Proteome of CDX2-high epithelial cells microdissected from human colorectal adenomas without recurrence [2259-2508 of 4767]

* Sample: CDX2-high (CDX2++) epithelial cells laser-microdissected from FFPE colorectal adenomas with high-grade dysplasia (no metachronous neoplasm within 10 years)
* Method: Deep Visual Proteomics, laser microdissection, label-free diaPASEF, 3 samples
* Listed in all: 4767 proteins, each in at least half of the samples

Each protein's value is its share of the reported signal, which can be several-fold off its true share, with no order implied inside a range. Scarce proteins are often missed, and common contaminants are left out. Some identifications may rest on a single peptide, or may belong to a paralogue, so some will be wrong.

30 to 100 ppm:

| Gene | Name |
| --- | --- |
| A0A096LPI6 |  |
| AACS | Acetoacetyl-CoA synthetase |
| AAMDC | Mth938 domain-containing protein |
| AATF | Protein AATF |
| ABHD12 | Lysophosphatidylserine lipase ABHD12 |
| ACACA | Acetyl-CoA carboxylase 1 |
| ACOT11 | Acyl-coenzyme A thioesterase 11 |
| ADSL | Adenylosuccinate lyase |
| AFF4 | AF4/FMR2 family member 4 |
| AGL | Glycogen debranching enzyme |
| AIMP2 | Aminoacyl tRNA synthase complex-interacting multifunctional protein 2 |
| AOC1 | Diamine oxidase [copper-containing] |
| AP3S1 | AP-3 complex subunit sigma-1 |
| APOE | Apolipoprotein E |
| ARHGEF1 | Rho guanine nucleotide exchange factor 1 |
| ARL2 | ADP-ribosylation factor-like protein 2 |
| ARRB1 | Beta-arrestin-1 |
| ATAD3B | ATPase family AAA domain-containing protein 3B |
| ATP5MK | ATP synthase F(0) complex subunit k, mitochondrial |
| ATP6V0A1 | V-type proton ATPase 116 kDa subunit a 1 |
| ATP6V1F | V-type proton ATPase subunit F |
| ATP6V1G1 | V-type proton ATPase subunit G 1 |
| AVL9 | Late secretory pathway protein AVL9 homolog |
| AXIN1 | Axin-1 |
| B4E1Z4 | Complement C2 |
| CA2 | Carbonic anhydrase 2 |
| CACYBP | Calcyclin-binding protein |
| CAMK2A | Calcium/calmodulin-dependent protein kinase type II subunit alpha |
| CANT1 | Soluble calcium-activated nucleotidase 1 |
| CARMIL1 | F-actin-uncapping protein LRRC16A |
| CASP10 | Caspase-10 |
| CCNK | Cyclin-K |
| CEBPZ | CCAAT/enhancer-binding protein zeta |
| CELF2 | CUGBP Elav-like family member 2 |
| CERS2 | Ceramide synthase 2 |
| CHP1 | Calcineurin B homologous protein 1 |
| CHPT1 | Cholinephosphotransferase 1 |
| CKAP5 | Cytoskeleton-associated protein 5 |
| CLPTM1 | Putative lipid scramblase CLPTM1 |
| CNOT3 | CCR4-NOT transcription complex subunit 3 |
| COG4 | Conserved oligomeric Golgi complex subunit 4 |
| COL1A2 | Collagen alpha-2(I) chain |
| COL5A1 | Collagen alpha-1(V) chain |
| COPS7A | COP9 signalosome complex subunit 7a |
| COQ7 | NADPH-dependent 3-demethoxyubiquinone 3-hydroxylase, mitochondrial |
| CORO7 | Coronin-7 |
| CRAT | Carnitine O-acetyltransferase |
| CUL3 | Cullin-3 |
| CWC15 | Spliceosome-associated protein CWC15 homolog |
| DCAF7 | DDB1- and CUL4-associated factor 7 |
| DDI2 | Protein DDI1 homolog 2 |
| DDX50 | ATP-dependent RNA helicase DDX50 |
| DERL1 | Derlin-1 |
| DGLUCY | D-glutamate cyclase, mitochondrial |
| DIP2A | Disco-interacting protein 2 homolog A |
| DIP2B | Disco-interacting protein 2 homolog B |
| DMAC2L | ATP synthase subunit s, mitochondrial |
| DNAAF5 | Dynein axonemal assembly factor 5 |
| DPY19L1 | Dpy-19 like C-mannosyltransferase 1 |
| DRAP1 | Dr1-associated corepressor |
| DYNC1LI2 | Cytoplasmic dynein 1 light intermediate chain 2 |
| EARS2 | Nondiscriminating glutamyl-tRNA synthetase EARS2, mitochondrial |
| EIF1AY | Eukaryotic translation initiation factor 1A, Y-chromosomal |
| EIF2A | Eukaryotic translation initiation factor 2A |
| EPX | Eosinophil peroxidase |
| ERBB2 | Receptor tyrosine-protein kinase erbB-2 |
| ERG28 | Ergosterol biosynthetic protein 28 homolog |
| ESYT2 | Extended synaptotagmin-2 |
| EXOC8 | Exocyst complex component 8 |
| EXOSC2 | Exosome complex component RRP4 |
| FAM3C | Protein FAM3C |
| FBLIM1 | Filamin-binding LIM protein 1 |
| FBLN2 | Fibulin-2 |
| FGG | Fibrinogen gamma chain |
| FLII | Protein flightless-1 homolog |
| FN3KRP | Ketosamine-3-kinase |
| FSCN1 | Fascin |
| FUCA1 | Tissue alpha-L-fucosidase |
| FXYD3 | FXYD domain-containing ion transport regulator 3 |
| GBF1 | Golgi-specific brefeldin A-resistance guanine nucleotide exchange factor 1 |
| GCLC | Glutamate--cysteine ligase catalytic subunit |
| GLRX5 | Glutaredoxin-related protein 5, mitochondrial |
| GMFB | Glia maturation factor beta |
| GOLGA5 | Golgin subfamily A member 5 |
| GTF3C3 | General transcription factor 3C polypeptide 3 |
| HCCS | Holocytochrome c-type synthase |
| HDAC1 | Histone deacetylase 1 |
| HGH1 | Protein HGH1 homolog |
| HID1 | Protein HID1 |
| HM13 | Signal peptide peptidase |
| HMGCS1 | Hydroxymethylglutaryl-CoA synthase, cytoplasmic |
| HSP90AB4P | Putative heat shock protein HSP 90-beta 4 |
| HTRA2 | Serine protease HTRA2, mitochondrial |
| IGKV2-28 | Immunoglobulin kappa variable 2-28 |
| INA | Alpha-internexin |
| IPO9 | Importin-9 |
| IRF6 | Interferon regulatory factor 6 |
| ITGAV | Integrin alpha-V |
| KDM3B | Lysine-specific demethylase 3B |
| KIF5C | Kinesin heavy chain isoform 5C |
| KPNA3 | Importin subunit alpha-4 |
| KPNA6 | Importin subunit alpha-7 |
| L2HGDH | L-2-hydroxyglutarate dehydrogenase, mitochondrial |
| LARP4B | La-related protein 4B |
| LEMD3 | Inner nuclear membrane protein Man1 |
| LNPEP | Leucyl-cystinyl aminopeptidase |
| LRATD2 | Protein LRATD2 |
| LRRC1 | Leucine-rich repeat-containing protein 1 |
| LRRK1 | Leucine-rich repeat serine/threonine-protein kinase 1 |
| LSG1 | Large subunit GTPase 1 homolog |
| LUC7L3 | Luc7-like protein 3 |
| MAN1A1 | Mannosyl-oligosaccharide 1,2-alpha-mannosidase IA |
| MAP1S | Microtubule-associated protein 1S |
| MAP2K3 | Dual specificity mitogen-activated protein kinase kinase 3 |
| MBOAT7 | Membrane-bound acylglycerophosphatidylinositol O-acyltransferase MBOAT7 |
| MEA1 | Male-enhanced antigen 1 |
| METAP1 | Methionine aminopeptidase 1 |
| MGST1 | Microsomal glutathione S-transferase 1 |
| MIPEP | Mitochondrial intermediate peptidase |
| MRPL1 | Large ribosomal subunit protein uL1m |
| MRPL2 | Large ribosomal subunit protein uL2m |
| MRPL45 | Large ribosomal subunit protein mL45 |
| MRPS16 | Small ribosomal subunit protein bS16m |
| MRPS18A | Large ribosomal subunit protein mL66 |
| MRPS26 | Small ribosomal subunit protein mS26 |
| MRPS33 | Small ribosomal subunit protein mS33 |
| MSH6 | DNA mismatch repair protein Msh6 |
| MYO18A | Unconventional myosin-XVIIIa |
| NAA10 | N-alpha-acetyltransferase 10 |
| NADK2 | NAD kinase 2, mitochondrial |
| NAP1L1 | Nucleosome assembly protein 1 like 1 |
| NDUFS8 | NADH dehydrogenase [ubiquinone] iron-sulfur protein 8, mitochondrial |
| NECTIN1 | Nectin-1 |
| NEMF | Ribosome quality control complex subunit NEMF |
| NFKB1 | Nuclear factor NF-kappa-B p105 subunit |
| NHLRC2 | NHL repeat-containing protein 2 |
| NME3 | Nucleoside diphosphate kinase |
| NMT1 | Glycylpeptide N-tetradecanoyltransferase 1 |
| NOL11 | Nucleolar protein 11 |
| NOL6 | Nucleolar protein 6 |
| NUP155 | Nuclear pore complex protein Nup155 |
| ORMDL3 | ORM1-like protein 3 |
| PALLD | Palladin |
| PARP4 | Protein mono-ADP-ribosyltransferase PARP4 |
| PDCD6 | Programmed cell death protein 6 |
| PDIA5 | Protein disulfide-isomerase A5 |
| PDK1 | [Pyruvate dehydrogenase (acetyl-transferring)] kinase isozyme 1, mitochondrial |
| PDK3 | [Pyruvate dehydrogenase (acetyl-transferring)] kinase isozyme 3, mitochondrial |
| PITHD1 | PITH domain-containing protein 1 |
| PITPNB | Phosphatidylinositol transfer protein beta isoform |
| PLBD2 | Putative phospholipase B-like 2 |
| PLCB3 | 1-phosphatidylinositol 4,5-bisphosphate phosphodiesterase beta-3 |
| PLCB4 | 1-phosphatidylinositol 4,5-bisphosphate phosphodiesterase beta-4 |
| PLEKHA5 | Pleckstrin homology domain-containing family A member 5 |
| PLPBP | Pyridoxal phosphate homeostasis protein |
| PMVK | Phosphomevalonate kinase |
| POLD1 | DNA polymerase delta catalytic subunit |
| POLDIP2 | Polymerase delta-interacting protein 2 |
| POLR2B | DNA-directed RNA polymerase II subunit RPB2 |
| PON2 | Serum paraoxonase/arylesterase 2 |
| PPM1A | Protein phosphatase 1A |
| PRKCD | Protein kinase C delta type |
| PRRC1 | Protein PRRC1 |
| PRUNE2 | Protein prune homolog 2 |
| PSAT1 | Phosphoserine aminotransferase |
| PSMG2 | Proteasome assembly chaperone 2 |
| PTGES2 | Prostaglandin E synthase 2 |
| PTK2B | Protein-tyrosine kinase 2-beta |
| PTPA | Serine/threonine-protein phosphatase 2A activator |
| PTPRF | Receptor-type tyrosine-protein phosphatase F |
| RAB21 | Ras-related protein Rab-21 |
| RAB32 | Ras-related protein Rab-32 |
| RAB8A | Ras-related protein Rab-8A |
| RABEP2 | Rab GTPase-binding effector protein 2 |
| RAD21 | Double-strand-break repair protein rad21 homolog |
| RAD23A | UV excision repair protein RAD23 homolog A |
| RBM17 | Splicing factor 45 |
| RBM25 | RNA-binding protein 25 |
| RFC3 | Replication factor C subunit 3 |
| RPL32 | Large ribosomal subunit protein eL32 |
| RPP30 | Ribonuclease P protein subunit p30 |
| RRM2B | Ribonucleoside-diphosphate reductase subunit M2 B |
| RTCA | RNA 3'-terminal phosphate cyclase |
| RUFY1 | RUN and FYVE domain-containing protein 1 |
| RUSF1 | RUS family member 1 |
| S100A13 | Protein S100-A13 |
| SDCBP2 | Syntenin-2 |
| SKIC2 | Superkiller complex protein 2 |
| SLC12A7 | Solute carrier family 12 member 7 |
| SLC27A2 | Long-chain fatty acid transport protein 2 |
| SLC30A1 | Proton-coupled zinc antiporter SLC30A1 |
| SLC30A9 | Proton-coupled zinc antiporter SLC30A9, mitochondrial |
| SLTM | SAFB-like transcription modulator |
| SMAD9 | Mothers against decapentaplegic homolog 9 |
| SNX9 | Sorting nexin-9 |
| SPINT2 | Kunitz-type protease inhibitor 2 |
| SPOUT1 | 28S rRNA (uridine-N(3))-methyltransferase |
| SPTY2D1 | Protein SPT2 homolog |
| SRP72 | Signal recognition particle subunit SRP72 |
| SRPK1 | SRSF protein kinase 1 |
| STAG2 | Cohesin subunit SA-2 |
| STAT3 | Signal transducer and activator of transcription 3 |
| STX12 | Syntaxin-12 |
| STX6 | Syntaxin-6 |
| STXBP3 | Syntaxin-binding protein 3 |
| SUCLG1 | Succinate--CoA ligase [ADP/GDP-forming] subunit alpha, mitochondrial |
| SWAP70 | Switch-associated protein 70 |
| SYNJ2BP-COX16 |  |
| TAB1 | TGF-beta-activated kinase 1 and MAP3K7-binding protein 1 |
| TACO1 | Translational activator of cytochrome c oxidase 1 |
| TBCD | Tubulin-specific chaperone D |
| THUMPD3 | tRNA (guanine(6)-N(2))-methyltransferase THUMP3 |
| TMED1 | Transmembrane emp24 domain-containing protein 1 |
| TMED2 | Transmembrane emp24 domain-containing protein 2 |
| TMEM30B | Cell cycle control protein 50B |
| TMEM45B | Transmembrane protein 45B |
| TMSB10 | Thymosin beta-10 |
| TMT1A | Thiol S-methyltransferase TMT1A |
| TNPO2 | Transportin-2 |
| TOMM34 | Mitochondrial import receptor subunit TOM34 |
| TOMM40 | Mitochondrial import receptor subunit TOM40 homolog |
| TOR1B | Torsin-1B |
| TRIOBP | TRIO and F-actin-binding protein |
| TRIR | Telomerase RNA component interacting RNase |
| TRMT1 | tRNA (guanine(26)-N(2))-dimethyltransferase |
| TRMT5 | tRNA (guanine(37)-N(1))-methyltransferase |
| TRNT1 | CCA tRNA nucleotidyltransferase 1, mitochondrial |
| UBE2L3 | Ubiquitin-conjugating enzyme E2 L3 |
| UBE2R2 | Ubiquitin-conjugating enzyme E2 R2 |
| UBE3A | Ubiquitin-protein ligase E3A |
| UBE4B | Ubiquitin conjugation factor E4 B |
| UBLCP1 | Ubiquitin-like domain-containing CTD phosphatase 1 |
| UBN2 | Ubinuclein-2 |
| UGT1A6 | UDP-glucuronosyltransferase 1A6 |
| UROD | Uroporphyrinogen decarboxylase |
| USP10 | Ubiquitin carboxyl-terminal hydrolase 10 |
| UTP14A | U3 small nucleolar RNA-associated protein 14 homolog A |
| VDAC3 | Non-selective voltage-gated ion channel VDAC3 |
| VPS13C | Intermembrane lipid transfer protein VPS13C |
| VPS26B | Vacuolar protein sorting-associated protein 26B |
| VPS4A | Vacuolar protein sorting-associated protein 4A |
| VWA2 | von Willebrand factor A domain-containing protein 2 |
| WARS1 | Tryptophan--tRNA ligase, cytoplasmic |
| WASHC3 | WASH complex subunit 3 |
| WDR11 | WD repeat-containing protein 11 |
| WDR12 | Ribosome biogenesis protein WDR12 |
| XPO5 | Exportin-5 |
| YIPF4 | Protein YIPF4 |
| YLPM1 | YLP motif-containing protein 1 |
| ZNRF2 | E3 ubiquitin-protein ligase ZNRF2 |